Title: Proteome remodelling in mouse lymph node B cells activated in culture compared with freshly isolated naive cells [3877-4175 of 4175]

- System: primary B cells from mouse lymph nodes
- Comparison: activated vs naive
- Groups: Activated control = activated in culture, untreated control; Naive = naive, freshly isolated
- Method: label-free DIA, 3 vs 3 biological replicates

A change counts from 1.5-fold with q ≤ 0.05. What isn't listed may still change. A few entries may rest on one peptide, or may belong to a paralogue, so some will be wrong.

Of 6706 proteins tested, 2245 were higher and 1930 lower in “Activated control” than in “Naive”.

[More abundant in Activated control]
Mitogen-activated protein kinase kinase kinase 7 (Map3k7): 1.6-fold; Small ribosomal subunit protein mS37 (Chchd1): 1.6-fold; Son of sevenless homolog 1 (Sos1): 1.6-fold; Activating signal cointegrator 1 (Trip4): 1.6-fold; Destrin (Dstn): 1.6-fold; 26S proteasome non-ATPase regulatory subunit 11 (Psmd11): 1.6-fold; Hepatoma-derived growth factor-related protein 2 (Hdgfl2): 1.6-fold; Dimethyladenosine transferase 1, mitochondrial (Tfb1m): 1.6-fold; Bromodomain adjacent to zinc finger domain protein 1A (Baz1a): 1.6-fold; 26S proteasome regulatory subunit 6B (Psmc4): 1.6-fold; Protein lin-37 homolog (Lin37): 1.6-fold; Glycylpeptide N-tetradecanoyltransferase 2 (Nmt2): 1.6-fold; Caspase-6 (Casp6): 1.6-fold; BRCA2 and CDKN1A-interacting protein (Bccip): 1.6-fold; B7TatD DNase domain containing 2 (Tatdn2): 1.6-fold; Proteasome assembly chaperone 1 (Psmg1): 1.6-fold; Protein disulfide isomerase Creld2 (Creld2): 1.6-fold.
Influenza virus NS1A-binding protein homolog (Ivns1abp): 1.6-fold; Zinc phosphodiesterase ELAC protein 2 (Elac2): 1.6-fold; Small ribosomal subunit protein mS23 (Mrps23): 1.6-fold; Aprataxin (Aptx): 1.6-fold; Proteasome adapter and scaffold protein ECM29 (Ecpas): 1.6-fold; B-cell CLL/lymphoma 7 protein family member C (Bcl7c): 1.6-fold; Mitofusin-1 (Mfn1): 1.6-fold; Cyclin-dependent kinase 9 (Cdk9): 1.6-fold; Fragile X messenger ribonucleoprotein 1 (Fmr1): 1.6-fold; Myocyte-specific enhancer factor 2A (Mef2a): 1.6-fold; Translocon-associated protein subunit gamma (Ssr3): 1.6-fold; Histone-binding protein RBBP4 (Rbbp4): 1.6-fold; UPF0489 protein C5orf22 homolog (Q8BGC1): 1.6-fold; Armadillo repeat-containing protein 6 (Armc6): 1.6-fold; HAUS augmin-like complex subunit 1 (Haus1): 1.6-fold; Mitochondrial pyruvate carrier 1 (Mpc1): 1.6-fold; Thioredoxin reductase 1, cytoplasmic (Txnrd1): 1.6-fold.
Calcium uptake protein 2, mitochondrial (Micu2): 1.6-fold; Transmembrane and ubiquitin-like domain-containing protein 1 (Tmub1): 1.6-fold; Zinc finger and BTB domain-containing protein 17 (Zbtb17): 1.6-fold; Protein TMED8 (Tmed8): 1.6-fold; Breast cancer anti-estrogen resistance protein 3 homolog (Bcar3): 1.6-fold; Phosphatidylserine synthase 2 (Ptdss2): 1.6-fold; Queuine tRNA-ribosyltransferase catalytic subunit 1 (Qtrt1): 1.6-fold; Small ribosomal subunit protein mS31 (Mrps31): 1.6-fold; Ras-related protein Rab-10 (Rab10): 1.6-fold; Prothymosin alpha (Ptma): 1.6-fold; ADP-ribosylation factor 1 (Arf1): 1.6-fold; Thioredoxin domain-containing protein 17 (Txndc17): 1.6-fold; Synapse-associated protein 1 (Syap1): 1.6-fold; Transcription factor TFIIIB component B'' homolog (Bdp1): 1.6-fold; Large ribosomal subunit protein uL11m (Mrpl11): 1.6-fold; Thyroid transcription factor 1-associated protein 26 (Ccdc59): 1.6-fold; Heat shock protein 105 kDa (Hsph1): 1.6-fold.
Nuclear pore complex protein Nup88 (Nup88): 1.6-fold; PHD finger protein 10 (Phf10): 1.6-fold; Oxysterols receptor LXR-beta (Nr1h2): 1.6-fold; Patatin-like phospholipase domain-containing protein 6 (Pnpla6): 1.6-fold; Protein SLX4IP (Slx4ip): 1.6-fold; Hepatoma-derived growth factor (Hdgf): 1.6-fold; Poly(U)-binding-splicing factor PUF60 (Puf60): 1.6-fold; GON-4-like protein (Gon4l): 1.6-fold; Activating signal cointegrator 1 complex subunit 2 (Ascc2): 1.6-fold; Ubiquitin carboxyl-terminal hydrolase 47 (Usp47): 1.6-fold; BCL-6 corepressor (Bcor): 1.6-fold; COP9 signalosome complex subunit 8 (Cops8): 1.6-fold; Nuclear pore complex protein Nup98-Nup96 (Nup98): 1.6-fold; Replication termination factor 2 (Rtf2): 1.6-fold; Cytochrome b5 (Cyb5a): 1.6-fold; Small ribosomal subunit protein eS27-like (Rps27l): 1.6-fold; E3 ubiquitin-protein ligase TRAF7 (Traf7): 1.6-fold.
Adenylyltransferase and sulfurtransferase MOCS3 (Mocs3): 1.6-fold; Pentatricopeptide repeat-containing protein 2, mitochondrial (Ptcd2): 1.6-fold; Ribosomal oxygenase 1 (Riox1): 1.6-fold; Leucine-rich repeat-containing protein 59 (Lrrc59): 1.6-fold; Vacuolar protein sorting-associated protein 28 homolog (Vps28): 1.6-fold; Mitochondrial import inner membrane translocase subunit Tim17-B (Timm17b): 1.6-fold; Thioredoxin domain-containing protein 5 (Txndc5): 1.6-fold; Ubiquitin conjugation factor E4 B (Ube4b): 1.6-fold; Cytosolic Fe-S cluster assembly factor NUBP1 (Nubp1): 1.6-fold; Uncharacterized protein C19orf47 homolog (Q8R3Y5): 1.6-fold; Heat shock 70 kDa protein 4 (Hspa4): 1.6-fold; Complex III assembly factor LYRM7 (Lyrm7): 1.6-fold; Exocyst complex component 3 (Exoc3): 1.6-fold; Exocyst complex component 4 (Exoc4): 1.6-fold; Cell division cycle protein 16 homolog (Cdc16): 1.6-fold; RING-box protein 2 (Rnf7): 1.6-fold; ADP-ribosylation factor-like protein 6-interacting protein 6 (Arl6ip6): 1.6-fold.
NAD-dependent protein deacetylase sirtuin-2 (Sirt2): 1.6-fold; Large ribosomal subunit protein mL38 (Mrpl38): 1.6-fold; Protein O-GlcNAcase (Oga): 1.6-fold; PIH1 domain-containing protein 1 (Pih1d1): 1.6-fold; Vesicular integral-membrane protein VIP36 (Lman2): 1.6-fold; Tyrosyl-DNA phosphodiesterase 2 (Tdp2): 1.6-fold; Transcription factor MafK (Mafk): 1.6-fold; Maleylacetoacetate isomerase (Gstz1): 1.6-fold; ER membrane protein complex subunit 2 (Emc2): 1.6-fold; BCL2/adenovirus E1B 19 kDa protein-interacting protein 2 (Bnip2): 1.6-fold; Uncharacterized protein KIAA2013 (Kiaa2013): 1.6-fold; Centrosomal protein 43 (Cep43): 1.6-fold; Peptidyl-prolyl cis-trans isomerase FKBP3 (Fkbp3): 1.6-fold; Homeobox protein cut-like 1 (Cux1): 1.6-fold; Serine/threonine-protein phosphatase 6 regulatory subunit 3 (Ppp6r3): 1.6-fold; Activity-dependent neuroprotector homeobox protein (Adnp): 1.6-fold; Rab-like protein 6 (Rabl6): 1.6-fold.
Dolichyl-diphosphooligosaccharide--protein glycosyltransferase subunit STT3A (Stt3a): 1.6-fold; Pseudouridylate synthase RPUSD4, mitochondrial (Rpusd4): 1.6-fold; WD repeat-containing protein 48 (Wdr48): 1.6-fold; COMM domain-containing protein 1 (Commd1): 1.6-fold; Glutaredoxin-related protein 5, mitochondrial (Glrx5): 1.6-fold; Origin recognition complex subunit 5 (Orc5): 1.6-fold; Receptor-interacting serine/threonine-protein kinase 1 (Ripk1): 1.6-fold; Transmembrane protein 179B (Tmem179b): 1.6-fold; ATP-dependent DNA/RNA helicase DHX36 (Dhx36): 1.6-fold; Cullin-4B (Cul4b): 1.6-fold; Phenylalanine--tRNA ligase beta subunit (Farsb): 1.6-fold; Mitochondrial calcium uniporter regulator 1 (Mcur1): 1.6-fold; tRNA (guanine(26)-N(2))-dimethyltransferase (Trmt1): 1.6-fold; Vacuolar ATPase assembly integral membrane protein Vma21 (Vma21): 1.6-fold; Signal recognition particle subunit SRP54 (Srp54): 1.6-fold; Signal peptide peptidase-like 2A (Sppl2a): 1.6-fold; COP9 signalosome complex subunit 7a (Cops7a): 1.6-fold.
Polyhomeotic-like protein 3 (Phc3): 1.6-fold; 26S proteasome non-ATPase regulatory subunit 1 (Psmd1): 1.6-fold; Calcineurin subunit B type 1 (Ppp3r1): 1.6-fold; Signal recognition particle receptor subunit beta (Srprb): 1.6-fold; GTP-binding protein Rheb (Rheb): 1.6-fold; Transmembrane protein 9B (Tmem9b): 1.6-fold; Cathepsin B (Ctsb): 1.6-fold; Nuclear pore complex protein Nup107 (Nup107): 1.6-fold; Splicing factor, arginine/serine-rich 19 (Scaf1): 1.6-fold; U3 small nucleolar RNA-associated protein 18 homolog (Utp18): 1.5-fold; 5-taurinomethyluridine-[tRNA] synthase subunit MTO1, mitochondrial (Mto1): 1.5-fold; Endothelial differentiation-related factor 1 (Edf1): 1.5-fold; RNA-binding protein 4 (Rbm4): 1.5-fold; Poly(rC)-binding protein 2 (Pcbp2): 1.5-fold; Surfeit locus protein 1 (Surf1): 1.5-fold; Very-long-chain 3-oxoacyl-CoA reductase (Hsd17b12): 1.5-fold; Calcium-regulated heat stable protein 1 (Carhsp1): 1.5-fold.
ER membrane protein complex subunit 5 (Mmgt1): 1.5-fold; Ras-related protein Rab-35 (Rab35): 1.5-fold; Nucleobindin-1 (Nucb1): 1.5-fold; Eukaryotic translation initiation factor 4E transporter (Eif4enif1): 1.5-fold; Transmembrane protein 131-like (Tmem131l): 1.5-fold; Pumilio homolog 2 (Pum2): 1.5-fold; Transforming growth factor beta regulator 1 (Tbrg1): 1.5-fold; Ankyrin repeat domain-containing protein 49 (Ankrd49): 1.5-fold; Large ribosomal subunit protein eL28 (Rpl28): 1.5-fold; Polyadenylate-binding protein 2 (Pabpn1): 1.5-fold; Phosphatidylinositol 4-phosphate 3-kinase C2 domain-containing subunit alpha (Pik3c2a): 1.5-fold; Zinc finger C3HC-type protein 1 (Zc3hc1): 1.5-fold; Heme A synthase COX15 (Cox15): 1.5-fold; Protein sel-1 homolog 1 (Sel1l): 1.5-fold; Adapter Sh3bgrl (Sh3bgrl): 1.5-fold; TRIO and F-actin-binding protein (Triobp): 1.5-fold; Conserved oligomeric Golgi complex subunit 5 (Cog5): 1.5-fold.
Elongator complex protein 2 (Elp2): 1.5-fold; RNA-binding protein 8A (Rbm8a): 1.5-fold; Uncharacterized protein FLJ45252 homolog (Q6PIU9): 1.5-fold; Beta-galactoside alpha-2,6-sialyltransferase 1 (St6gal1): 1.5-fold; Small ribosomal subunit protein uS9m (Mrps9): 1.5-fold; Golgi resident protein GCP60 (Acbd3): 1.5-fold; Disco-interacting protein 2 homolog B (Dip2b): 1.5-fold; Bis(5'-nucleosyl)-tetraphosphatase [asymmetrical] (Nudt2): 1.5-fold; Protein LYRIC (Mtdh): 1.5-fold; Gamma-parvin (Parvg): 1.5-fold; Mitochondrial-processing peptidase subunit alpha (Pmpca): 1.5-fold; Importin subunit alpha-5 (Kpna1): 1.5-fold; DnaJ homolog subfamily C member 2 (Dnajc2): 1.5-fold; H-2 class I histocompatibility antigen, K-B alpha chain (H2-K1): 1.5-fold; Lipid droplet-regulating VLDL assembly factor AUP1 (Aup1): 1.5-fold; Phosphoglycerate kinase 1 (Pgk1): 1.5-fold; Ubiquitin thioesterase otulin (Otulin): 1.5-fold.
RCC1-like G exchanging factor-like protein (Rcc1l): 1.5-fold; Alpha-1,3-mannosyl-glycoprotein 2-beta-N-acetylglucosaminyltransferase (Mgat1): 1.5-fold; Zinc finger protein 280C (Znf280c): 1.5-fold; DNA topoisomerase 1 (Top1): 1.5-fold; Large ribosomal subunit protein uL24m (Mrpl24): 1.5-fold; Eukaryotic translation initiation factor 4E (Eif4e): 1.5-fold; Proteasome subunit alpha type-5 (Psma5): 1.5-fold; Protein SON (Son): 1.5-fold; ETS translocation variant 3 (Etv3): 1.5-fold; Cytoplasmic tRNA 2-thiolation protein 2 (Ctu2): 1.5-fold; CCHC-type zinc finger nucleic acid binding protein (Cnbp): 1.5-fold; Electron transfer flavoprotein subunit beta (Etfb): 1.5-fold; THO complex subunit 1 (Thoc1): 1.5-fold; Transmembrane protein 126A (Tmem126a): 1.5-fold.

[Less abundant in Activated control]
Chromobox protein homolog 3 (Cbx3): 1.6-fold; Testis-expressed protein 264 homolog (Tex264): 1.6-fold; Isochorismatase domain-containing protein 1 (Isoc1): 1.6-fold; Caspase-8 (Casp8): 1.6-fold; SLAIN motif-containing protein 2 (Slain2): 1.6-fold; Glycerol-3-phosphate phosphatase (Pgp): 1.6-fold; Ras-related protein R-Ras2 (Rras2): 1.6-fold; Transmembrane reductase CYB561D2 (Cyb561d2): 1.6-fold; UMP-CMP kinase (Cmpk1): 1.6-fold; Disks large-associated protein 4 (Dlgap4): 1.6-fold; Transmembrane protein 254 (Tmem254): 1.6-fold; Lysine-specific demethylase 9 (Rsbn1): 1.6-fold; Methylmalonyl-CoA epimerase, mitochondrial (Mcee): 1.6-fold; Reticulocalbin-2 (Rcn2): 1.6-fold; Persulfide dioxygenase ETHE1, mitochondrial (Ethe1): 1.6-fold; Endonuclease domain-containing 1 protein (Endod1): 1.6-fold; Ubiquitin carboxyl-terminal hydrolase 39 (Usp39): 1.6-fold; Putative ATP-dependent RNA helicase DHX57 (Dhx57): 1.6-fold; High mobility group protein HMG-I/HMG-Y (Hmga1): 1.6-fold; Cold-inducible RNA-binding protein (Cirbp): 1.6-fold; Nuclear inhibitor of protein phosphatase 1 (Ppp1r8): 1.6-fold; Lethal(2) giant larvae protein homolog 1 (Llgl1): 1.6-fold; 3-mercaptopyruvate sulfurtransferase (Mpst): 1.6-fold; Nuclear RNA export factor 1 (Nxf1): 1.6-fold; Histone H1.5 (H1-5): 1.6-fold; Endoplasmic reticulum resident protein 29 (Erp29): 1.6-fold; Sorting nexin-30 (Snx30): 1.6-fold; Serine/threonine-protein kinase 24 (Stk24): 1.5-fold; Interleukin-1 receptor-associated kinase 1 (Irak1): 1.5-fold.
Peroxisomal biogenesis factor 3 (Pex3): 1.5-fold; Rab GTPase-binding effector protein 2 (Rabep2): 1.5-fold; Transformation/transcription domain-associated protein (Trrap): 1.5-fold; Apoptosis-associated speck-like protein containing a CARD (Pycard): 1.5-fold; Arf-GAP domain and FG repeat-containing protein 2 (Agfg2): 1.5-fold; Transcription factor Sp2 (Sp2): 1.5-fold; Protein transport protein Sec23A (Sec23a): 1.5-fold; Dol-P-Man:Man(7)GlcNAc(2)-PP-Dol alpha-1,6-mannosyltransferase (Alg12): 1.5-fold; Sorting nexin-8 (Snx8): 1.5-fold; Phosphoinositide 3-kinase regulatory subunit 4 (Pik3r4): 1.5-fold; Transcription factor 20 (Tcf20): 1.5-fold; Ferritin heavy chain (Fth1): 1.5-fold; SWI/SNF complex subunit SMARCC2 (Smarcc2): 1.5-fold; SUMO-conjugating enzyme UBC9 (Ube2i): 1.5-fold; Pre-mRNA-splicing factor 18 (Prpf18): 1.5-fold; Protein RER1 (Rer1): 1.5-fold; Tyrosine-protein phosphatase non-receptor type 6 (Ptpn6): 1.5-fold; Eukaryotic translation initiation factor 2D (Eif2d): 1.5-fold; AP-1 complex subunit gamma-1 (Ap1g1): 1.5-fold; Rho GTPase-activating protein 17 (Arhgap17): 1.5-fold; Aldo-keto reductase family 1 member A1 (Akr1a1): 1.5-fold; Transcription elongation factor A protein 1 (Tcea1): 1.5-fold; Glyoxalase domain-containing protein 4 (Glod4): 1.5-fold; EH domain-binding protein 1-like protein 1 (Ehbp1l1): 1.5-fold; G3Sec24 related gene family, member C (S. cerevisiae) (Sec24c): 1.5-fold; Serine/threonine-protein kinase 26 (Stk26): 1.5-fold; Ig heavy chain V region 6.96 (P18528): 1.5-fold; Bifunctional UDP-N-acetylglucosamine 2-epimerase/N-acetylmannosamine kinase (Gne): 1.5-fold; Death-inducer obliterator 1 (Dido1): 1.5-fold.
SUN domain-containing protein 1 (Sun1): 1.5-fold; AP-2 complex subunit alpha-2 (Ap2a2): 1.5-fold; Serine/threonine-protein kinase VRK1 (Vrk1): 1.5-fold; C-type lectin domain family 2 member D (Clec2d): 1.5-fold; DNA-3-methyladenine glycosylase (Mpg): 1.5-fold; Caspase-2 (Casp2): 1.5-fold; Nurim (Nrm): 1.5-fold; Heterogeneous nuclear ribonucleoprotein U-like protein 2 (Hnrnpul2): 1.5-fold; BEN domain-containing protein 5 (Bend5): 1.5-fold; Isocitrate dehydrogenase [NAD] subunit gamma 1, mitochondrial (Idh3g): 1.5-fold; PAX-interacting protein 1 (Paxip1): 1.5-fold; Mitochondrial Rho GTPase 2 (Rhot2): 1.5-fold; CDK2-associated and cullin domain-containing protein 1 (Cacul1): 1.5-fold; Cysteine desulfurase (Nfs1): 1.5-fold; Ubiquitin conjugation factor E4 A (Ube4a): 1.5-fold; Short/branched chain specific acyl-CoA dehydrogenase, mitochondrial (Acadsb): 1.5-fold; Cleavage and polyadenylation specificity factor subunit 5 (Nudt21): 1.5-fold; Citrate synthase, mitochondrial (Cs): 1.5-fold; Pleckstrin homology domain-containing family O member 1 (Plekho1): 1.5-fold; Tubulin-specific chaperone cofactor E-like protein (Tbcel): 1.5-fold; Ig heavy chain V-III region A4 (P01796): 1.5-fold; Myelin expression factor 2 (Myef2): 1.5-fold; Activating transcription factor 7-interacting protein 1 (Atf7ip): 1.5-fold; MICOS complex subunit Mic27 (Apool): 1.5-fold; Fibronectin (Fn1): 1.5-fold; 5'(3')-deoxyribonucleotidase, cytosolic type (Nt5c): 1.5-fold; Pyridoxal phosphate homeostasis protein (Plpbp): 1.5-fold; Glutamate dehydrogenase 1, mitochondrial (Glud1): 1.5-fold; WASH complex subunit 3 (Washc3): 1.5-fold.
Brefeldin A-inhibited guanine nucleotide-exchange protein 2 (Arfgef2): 1.5-fold; Phosphatidylinositol-3,5-bisphosphate 3-phosphatase MTMR3 (Mtmr3): 1.5-fold; Histone H2A.Z (H2az1/H2az2): 1.5-fold; GPI-anchor transamidase (Pigk): 1.5-fold; Exopolyphosphatase PRUNE1 (Prune1): 1.5-fold; Serine/threonine-protein kinase 38-like (Stk38l): 1.5-fold; Actin, cytoplasmic 1 (Actb): 1.5-fold; Transcriptional repressor protein YY1 (Yy1): 1.5-fold; Tapasin (Tapbp): 1.5-fold; Dual specificity tyrosine-phosphorylation-regulated kinase 1A (Dyrk1a): 1.5-fold; Rho GTPase-activating protein 30 (Arhgap30): 1.5-fold; NAD-dependent protein deacetylase sirtuin-1 (Sirt1): 1.5-fold; 7-methylguanosine phosphate-specific 5'-nucleotidase (Nt5c3b): 1.5-fold; M-phase phosphoprotein 8 (Mphosph8): 1.5-fold; 5'-nucleotidase domain-containing protein 1 (Nt5dc1): 1.5-fold; Checkpoint protein HUS1 (Hus1): 1.5-fold; GTP-binding protein 8 (Gtpbp8): 1.5-fold; Protein virilizer homolog (Virma): 1.5-fold; Cytochrome b-245 light chain (Cyba): 1.5-fold; Delta-aminolevulinic acid dehydratase (Alad): 1.5-fold; Complex I assembly factor ACAD9, mitochondrial (Acad9): 1.5-fold; Intron Large complex component GCFC2 (Gcfc2): 1.5-fold; Peroxiredoxin-2 (Prdx2): 1.5-fold; Myosin-9 (Myh9): 1.5-fold; Cyclin-G-associated kinase (Gak): 1.5-fold; Polyprenal reductase (Srd5a3): 1.5-fold; Nucleoside diphosphate kinase homolog 7 (Nme7): 1.5-fold; Beta-centractin (Actr1b): 1.5-fold.